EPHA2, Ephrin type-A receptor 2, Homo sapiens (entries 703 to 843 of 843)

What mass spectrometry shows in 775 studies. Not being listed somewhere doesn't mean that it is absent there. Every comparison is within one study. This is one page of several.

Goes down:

- surgically resected lung tissue from lung adenocarcinoma patients; lung adenocarcinoma vs matched adjacent normal lung: 4.2x (n=22)
- early-stage non-small cell lung cancer tumours; large cell neuroendocrine carcinoma vs adenocarcinoma: 1.7x (n=10)
- human MCF10A cells; TGF-β1 (10 days) vs untreated: 1.3x (n=2)
- human MCF7 breast cancer cells; STARD7 shRNA knockdown vs control shRNA: 2.7x (n=3)
- human MDA-MB-231 breast cancer cells; Melbourne Medium vs conventional DMEM, both in 2D culture: 1.9x (n=4)
- primary human myotubes differentiated in culture from skeletal muscle myoblasts in serum-free medium; day 10 vs day 1 of differentiation, without IGF1: 2.9x (n=4)
- primary human myotubes differentiated in culture from skeletal muscle myoblasts in serum-free medium; day 10 vs day 1 of differentiation, with IGF1: 3.3x (n=4)
- human NB1 neuroblastoma cells; ALKAL2 with lorlatinib vs ALKAL2 alone, 24 h: 1.5x (n=2)
- human high-grade serous ovarian cancer cells; MEK inhibitor (72 h) vs DMSO: 2x (n=3)
- human PANC-1 pancreatic carcinoma cells; vvDD-IL15 vaccinia virus infection vs mock: 1.7x (n=4)
- human PANC-1 pancreatic carcinoma cells; vvDD-IL2 vaccinia virus infection vs mock: 2x (n=4)
- human PANC-1 pancreatic cancer cells; RMC-7977 (24 h) vs DMSO: 1.8x (n=3)
- human pancreatic ductal adenocarcinoma cells; sotorasib (3 days) vs DMSO: 2.8x (n=3)
- human pancreatic ductal adenocarcinoma cells; sotorasib (5 days) vs DMSO: 2.2x (n=3)
- human PC-3 prostate cancer cells; long-term zinc treatment vs untreated: 5x (n=3)
- human POE Ewing sarcoma cells with doxycycline-inducible EWSR1-FLI1 shRNA; doxycycline-induced EWSR1-FLI1 knockdown vs untreated: 3x (n=3)
- human RD embryonal rhabdomyosarcoma cells; STAU1 knockdown vs control: 1.7x (n=3)
- human ReNcell neural stem cells differentiated into neurons; day 3 vs day 0 of neuronal induction, 2D culture: 1.8x (n=2)
- human ReNcell neural stem cells differentiated into neurons; day 8 vs day 0 of neuronal induction, 2D culture: 2.2x (n=2)
- human ReNcell neural stem cells differentiated into neurons; day 18 vs day 0 of neuronal induction, 2D culture: 1.5x (n=2)
- human ReNcell neural stem cells differentiated into neurons; day 3 vs day 0 of neuronal induction, 3D culture: 1.3x (n=2)
- in vitro differentiated human SGBS adipocytes; rosiglitazone vs DMSO (8 days): 1.7x (n=3)
- human SH-SY5Y neuroblastoma cells; differentiated vs undifferentiated, wild type: quantified only in Undiff WT (n=3)
- human SK-HEP-1 hepatocellular carcinoma cells; 3D culture vs 2D culture: 1.5x (n=4)
- human U251 glioblastoma cells; 10 µM L41 (72 h) vs untreated: 1.5x (n=3)
- human UM-Chor1 chordoma cells expressing Cas9; TBXT-inhibiting DARPin D4 vs control DARPin E3_5, both with non-targeting sgRNA: 1.8x (n=3)
- human UM-Chor1 chordoma cells expressing Cas9; TBXT-inhibiting DARPin D4 vs control DARPin E3_5, both with IGFBP3 knockout: 1.8x (n=3)

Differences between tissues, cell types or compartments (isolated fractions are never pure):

- Homo sapiens; blood outgrowth endothelial cells vs umbilical vein endothelial cells, both untreated: 2.6x higher (n=3)
- Homo sapiens cardiac progenitor cells extracellular vesicles; P1 subpopulation vs unfractionated bulk sEVs: 2.4x higher (n=4)
- Homo sapiens cardiac progenitor cells extracellular vesicles; P3 subpopulation vs unfractionated bulk sEVs: 1.7x lower (n=4)
- small extracellular vesicles from human cardiac progenitor cell cultures, SEC-separated; P1 vs P2 subpopulation: 1.8x higher (n=4)
- small extracellular vesicles from human cardiac progenitor cell cultures, SEC-separated; P3 vs P2 subpopulation: 2.5x lower (n=4)
- Homo sapiens; cultured fibroblasts vs cultured keratinocytes: 4x lower (n=5)
- conditioned medium of human DiFi colorectal cancer cells; exomeres vs extracellular vesicle pellet, 2D culture: 13x lower (n=3)
- conditioned medium of human DiFi colorectal cancer cells; supermeres vs extracellular vesicle pellet, 2D culture: 5.3x lower (n=3)
- conditioned medium of human DiFi colorectal cancer cells grown in a 3D hollow-fiber bioreactor; non-vesicular fraction vs small EVs: quantified only in Small EVs (n=4)
- Homo sapiens; fibroblasts vs iPSCs: 1.6x higher (n=3)
- Homo sapiens; foreskin fibroblasts vs H9 embryonic stem cells: 1.9x higher (n=3)
- Homo sapiens; foreskin fibroblasts vs HS980 embryonic stem cells: 1.4x higher (n=3)
- Homo sapiens HBMEC/ciB cells; plasma membrane vs crude membrane in HBMEC/ciB cells: 1.8x higher (n=3)
- Homo sapiens hCMEC/D3 cells; plasma membrane vs crude membrane in hCMEC/D3 cells: 1.8x higher (n=3)
- Homo sapiens; HCT116 vs HCT15 cells, both with BSA vehicle: 2.3x higher (n=6)
- Homo sapiens HEK293F cells; nuclear fraction vs cytoplasmic fraction: 2.7x higher (n=4)
- human HEK293T cells expressing cleavable epitope-tagged SEC61b; microsomes vs cell lysate: 1.5x higher (n=3)
- Homo sapiens; HepG2 cells vs PH5CH hepatocytes: 2.9x lower (n=3)
- Homo sapiens; HT-29 cells vs iPSCs: 2.3x higher (n=3)
- Homo sapiens; Huh-7 Lunet hepatoma cells vs HEK293 cells: quantified only in Huh-7 Lunet (n=4)
- Homo sapiens; HUVECs vs iPSCs: 7x higher (n=3)
- Homo sapiens; hiPS cells vs HEK293 cells, both carrying inducible KRAB-dCas9: 19x higher (n=3)
- Homo sapiens; KURAMOCHI vs OVSAHO cells: 4.3x higher (n=6)
- Homo sapiens; RKO cells vs iPSCs: 3x higher (n=3)
- human SW480 colorectal cancer cells; small extracellular vesicles vs cell lysate: 160x higher (n=3)
- human SW480 colorectal cancer cells; large extracellular vesicles vs cell lysate: 120x higher (n=3)
- human SW480 colorectal cancer cells; small membrane-bound remnants vs cell lysate: 34x higher (n=3)
- human SW620 colorectal cancer cells; small extracellular vesicles vs cell lysate: 170x higher (n=3)
- human SW620 colorectal cancer cells; large extracellular vesicles vs cell lysate: 110x higher (n=3)
- human SW620 colorectal cancer cells; small membrane-bound remnants vs cell lysate: 34x higher (n=3)
- Homo sapiens; fibroblast-like synoviocytes vs mesenchymal stromal cells: 3.2x lower (n=5)
- Homo sapiens trophectoderm stem cells; extracellular vesicles vs whole cell lysate: 16x higher (n=6)

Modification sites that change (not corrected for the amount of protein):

- K778 ubiquitylation (GlyGly on lysine) (P29317): left atrial appendage tissue of patients undergoing cardiac valve surgery; atrial fibrillation vs sinus rhythm: 2.1x higher (n=3)
- S570 phosphorylation (P29317): human NCI-H358 lung cancer cells; MRTX1257 (24 h) vs DMSO: 1.5x lower (n=4)
- S570 phosphorylation (P29317): human retinal pigment epithelial cells; okadaic acid vs untreated: 1.3x lower (n=3)
- S570 phosphorylation (P29317): human RPE1 epithelial cells; DYRK1B-SFB overexpression (doxycycline, 36 h) vs DYRK1B control line: 2.2x higher (n=2)
- S570 phosphorylation (P29317): human RPE-1 retinal pigment epithelial cells; DYRK1A(WT)-SFB overexpression vs parental: 1.8x higher (n=4)
- S570 phosphorylation (P29317): human RPE-1 retinal pigment epithelial cells; kinase-dead DYRK1A(K188R)-SFB vs wild-type DYRK1A-SFB overexpression: 1.7x lower (n=4)
- S570 phosphorylation (P29317): human SW837 colorectal cancer cells; MRTX1257 (72 h) vs DMSO: 1.3x lower (n=4)
- S570 phosphorylation (P29317): human U251 glioblastoma cells; 10 µM L41 (72 h) vs untreated: 1.8x lower (n=4)
- S579 phosphorylation (P29317): human A549 cells; HBSS starvation (1 h) vs fed DMEM: 8.6x higher (n=6)
- S880 phosphorylation (P29317): human PANC-1 pancreatic carcinoma cells; vvDD-IL2 vaccinia virus infection vs mock: 2.3x lower (n=4)
- S892 phosphorylation (P29317): human BT-474 cells; 10% serum (10 min) vs untreated: 3.6x lower (n=4)
- S892 phosphorylation (P29317): human MIA PaCa-2 cells; 10% serum (10 min) vs untreated: 1.8x lower (n=4)
- S892 phosphorylation (P29317): human PANC-1 pancreatic carcinoma cells; vvDD-IL2 vaccinia virus infection vs mock: 2.8x lower (n=4)
- S892 phosphorylation (P29317): human retinal pigment epithelial cells; USP7 inhibitor (2 h) vs untreated: 1.4x higher (n=3)
- S892 phosphorylation (P29317): human retinal pigment epithelial cells; USP7 inhibitor (4 h) vs untreated: 2x higher (n=2)
- S892 phosphorylation (P29317): human retinal pigment epithelial cells; okadaic acid vs untreated: 3.5x higher (n=3)
- S892 phosphorylation (P29317): human RPE-1 retinal pigment epithelial cells; kinase-dead DYRK1A(K188R)-SFB vs wild-type DYRK1A-SFB overexpression: 2.1x lower (n=4)
- S897 phosphorylation (P29317): human cardiac myocytes (HCM) in culture; 10% serum (10 min) vs untreated: 24x higher (n=4)
- S897 phosphorylation (P29317): human DLD-1 cells; 10% serum (10 min) vs untreated: 10x higher (n=4)
- S897 phosphorylation (P29317): human ML-1 cells; 10% serum (10 min) vs untreated: 2.4x higher (n=4)
- S897 phosphorylation (P29317): human OE19 oesophageal adenocarcinoma cells; lapatinib (2 h) vs DMSO: 5.5x lower (n=3)
- S897 phosphorylation (P29317): human retinal pigment epithelial cells; okadaic acid vs untreated: 2.1x higher (n=3)
- S897 phosphorylation (P29317): human RPE1 epithelial cells; DYRK1B-SFB overexpression (doxycycline, 36 h) vs DYRK1B control line: 1.7x higher (n=2)
- S897 phosphorylation (P29317): human SW-480 colorectal adenocarcinoma cells; LB-100 (4 µM, 12 h) vs untreated: 2.4x higher (n=4)
- S897 phosphorylation (P29317): human SW837 colorectal cancer cells; MRTX1257 (24 h) vs DMSO: 1.6x lower (n=4)
- S897 phosphorylation (P29317): human T24 bladder cancer cells; hypoxia and glucose deprivation vs normoxia and glucose-replete: 6x lower (n=3)
- S897 phosphorylation (P29317): orthotopic xenograft tumours of human HPAF-II pancreatic cancer cells in NSG mice; ETC-159 (56 h) vs vehicle: 2.1x higher (n=5)
- S899 phosphorylation (P29317): human retinal pigment epithelial cells; okadaic acid vs untreated: 2.6x higher (n=3)
- S901 phosphorylation (P29317): human DLD-1 cells; 10% serum (10 min) vs untreated: 8x higher (n=4)
- S901 phosphorylation (P29317): human NCI-H358 lung cancer cells; MRTX1257 (72 h) vs DMSO: 2.2x lower (n=4)
- S901 phosphorylation (P29317): human HepG2 cells; 10% serum (10 min) vs untreated: 10x lower (n=4)
- S901 phosphorylation (P29317): human OE19 oesophageal adenocarcinoma cells; lapatinib (24 h) vs DMSO: 2.2x lower (n=3)
- S901 phosphorylation (P29317): human OVCAR-8 ovarian cancer cells; brigatinib (2.5 µM, 24 h) vs untreated: 2.1x lower (n=3)
- S901 phosphorylation (P29317): human PANC-1 pancreatic carcinoma cells; vvDD-IL2 vaccinia virus infection vs mock: 1.7x lower (n=4)
- S901 phosphorylation (P29317): human RPE-1 retinal pigment epithelial cells; DYRK1A(WT)-SFB overexpression vs parental: 1.5x higher (n=4)
- S901 phosphorylation (P29317): human RPE-1 retinal pigment epithelial cells; kinase-dead DYRK1A(K188R)-SFB vs wild-type DYRK1A-SFB overexpression: 1.5x lower (n=4)
- S901 phosphorylation (P29317): human pluripotent stem cells differentiating into cerebral organoids; 4 days vs 0 min of differentiation: 1.6x higher (n=4)
- S901 phosphorylation (P29317): human pluripotent stem cells differentiating into cerebral organoids; 8 days vs 0 min of differentiation: 2.2x higher (n=4)
- S901 phosphorylation (P29317): human SW-480 colorectal adenocarcinoma cells; LB-100 (4 µM, 12 h) vs untreated: 2.1x higher (n=4)
- S901 phosphorylation (P29317): human SW837 colorectal cancer cells; MRTX1257 (24 h) vs DMSO: 1.9x lower (n=4)
- S901 phosphorylation (P29317): human T24 bladder cancer cells; hypoxia and glucose deprivation vs normoxia and glucose-replete: 2.5x lower (n=3)
- S915 phosphorylation (P29317): human OVCAR-8 ovarian cancer cells; brigatinib (2.5 µM, 24 h) vs untreated: 3.1x lower (n=3)
- S961 phosphorylation (P29317): human PANC-1 pancreatic carcinoma cells; vvDD-IL2 vaccinia virus infection vs mock: 3.4x higher (n=4)
- T587 phosphorylation (P29317): human PC-3 prostate cancer cells, serum-starved overnight; clustered ephrin-A1-Fc (20 min) vs Fc control: 4.2x higher (n=4)
- T593 phosphorylation (P29317): human PC-3 prostate cancer cells, serum-starved overnight; clustered ephrin-A1-Fc (20 min) vs Fc control: 4.2x higher (n=4)
- T593 phosphorylation (P29317): human SW-480 colorectal adenocarcinoma cells; LB-100 (4 µM, 12 h) vs untreated: 3.5x higher (n=4)
- T771 phosphorylation (P29317): human PC-3 prostate cancer cells, serum-starved overnight; clustered ephrin-A1-Fc (20 min) vs Fc control: 8.1x higher (n=4)
- T771 phosphorylation (P29317): human retinal pigment epithelial cells; USP7 inhibitor (4 h) vs untreated: 1.5x higher (n=2)
- T771 phosphorylation (P29317): human retinal pigment epithelial cells; okadaic acid vs untreated: 3.4x higher (n=3)
- T898 phosphorylation (P29317): human NCI-H358 lung cancer cells; MRTX1257 (24 h) vs DMSO: 5.4x lower (n=4)
- T898 phosphorylation (P29317): human OVCAR-8 ovarian cancer cells; brigatinib (2.5 µM, 24 h) vs untreated: 2.2x lower (n=3)
- T898 phosphorylation (P29317): human U251 glioblastoma cells; 10 µM L41 (72 h) vs untreated: 1.9x lower (n=4)
- T898 phosphorylation (P29317): human U251 glioblastoma cells; 1 µM ALGERNON (72 h) vs untreated: 9.5x lower (n=4)
- Y575 phosphorylation (P29317): human DLD-1 cells; 10% serum (10 min) vs untreated: 1.5x higher (n=4)
- Y575 phosphorylation (P29317): human PANC-1 pancreatic carcinoma cells; vvDD-IL2 vaccinia virus infection vs mock: 2.4x higher (n=4)
- Y575 phosphorylation (P29317): human SW-480 colorectal adenocarcinoma cells; LB-100 (4 µM, 12 h) vs untreated: 1.9x higher (n=4)
- Y588 phosphorylation (P29317): human DLD-1 cells; 10% serum (10 min) vs untreated: 2.1x higher (n=4)
- Y588 phosphorylation (P29317): human foreskin fibroblast HFF-1 cells; monkeypox virus infection (24 h) vs mock: quantified only in MPXV 24 h (n=5)
- Y588 phosphorylation (P29317): human PANC-1 pancreatic carcinoma cells; vvDD-IL2 vaccinia virus infection vs mock: 1.8x higher (n=4)
- Y588 phosphotyrosine (P29317): orthotopic xenograft tumours of human HPAF-II pancreatic cancer cells in NSG mice; ETC-159 (56 h) vs vehicle: 2.5x higher (n=5)
- Y588 and/or Y594 phosphorylation (P29317): human OE19 oesophageal adenocarcinoma cells; lapatinib (24 h) vs DMSO: 2.1x higher (n=3)
- Y594 phosphorylation (P29317): human NCI-H358 lung cancer cells; MRTX1257 (24 h) vs DMSO: 3.1x lower (n=4)
- Y594 phosphorylation (P29317): human NCI-H358 lung cancer cells; MRTX1257 (72 h) vs DMSO: 3x lower (n=4)
- Y594 phosphorylation (P29317): human PANC-1 pancreatic carcinoma cells; vvDD-IL2 vaccinia virus infection vs mock: 1.5x higher (n=4)
- Y594 phosphorylation (P29317): human pancreatic ductal adenocarcinoma cells; copanlisib plus subasumstat (24 h) vs vehicle control (24 h): 1.7x lower (n=3)
- Y594 phosphorylation (P29317): human PC-3 prostate cancer cells, serum-starved overnight; clustered ephrin-A1-Fc (20 min) vs Fc control: 3.7x higher (n=4)
- Y594 phosphorylation (P29317): human SW-480 colorectal adenocarcinoma cells; LB-100 (4 µM, 12 h) vs untreated: 2.4x higher (n=4)
- Y594 phosphorylation (P29317): human SW837 colorectal cancer cells; MRTX1257 (24 h) vs DMSO: 1.8x lower (n=4)
- Y594 phosphorylation (P29317): human SW837 colorectal cancer cells; MRTX1257 (72 h) vs DMSO: 1.9x lower (n=4)
- Y628 phosphorylation (P29317): human OE19 oesophageal adenocarcinoma cells; lapatinib (24 h) vs DMSO: 3.2x lower (n=3)
- Y628 phosphorylation (P29317): human PANC-1 pancreatic carcinoma cells; vvDD-IL2 vaccinia virus infection vs mock: 1.5x higher (n=4)
- Y628 phosphotyrosine (P29317): orthotopic xenograft tumours of human HPAF-II pancreatic cancer cells in NSG mice; ETC-159 (56 h) vs vehicle: 2.1x higher (n=5)
- Y772 phosphorylation (P29317): human NCI-H358 lung cancer cells; MRTX1257 (24 h) vs DMSO: 1.5x lower (n=4)
- Y772 phosphorylation (P29317): human NCI-H358 lung cancer cells; MRTX1257 (72 h) vs DMSO: 1.5x lower (n=4)
- Y772 phosphorylation (P29317): human PC-3 prostate cancer cells, serum-starved overnight; clustered ephrin-A1-Fc (20 min) vs Fc control: 8.8x higher (n=4)
- Y772 phosphorylation (P29317): human retinal pigment epithelial cells; USP7 inhibitor (2 h) vs untreated: 1.6x higher (n=3)
- Y772 phosphorylation (P29317): human retinal pigment epithelial cells; USP7 inhibitor (4 h) vs untreated: 2.2x higher (n=2)
- Y772 phosphorylation (P29317): human retinal pigment epithelial cells; okadaic acid vs untreated: 1.6x higher (n=3)
- Y772 phosphorylation (P29317): human SW620 colorectal carcinoma cells; regorafenib, selumetinib, vemurafenib and GDC-0994 combination vs vehicle: 1.6x lower (n=2)
- Y772 phosphorylation (P29317): human SW837 colorectal cancer cells; MRTX1257 (24 h) vs DMSO: 1.4x lower (n=4)
- Y772 phosphotyrosine (P29317): orthotopic xenograft tumours of human HPAF-II pancreatic cancer cells in NSG mice; ETC-159 (56 h) vs vehicle: 2x higher (n=5)
- Y960 phosphorylation (P29317): human PANC-1 pancreatic carcinoma cells; vvDD-IL2 vaccinia virus infection vs mock: 2x higher (n=4)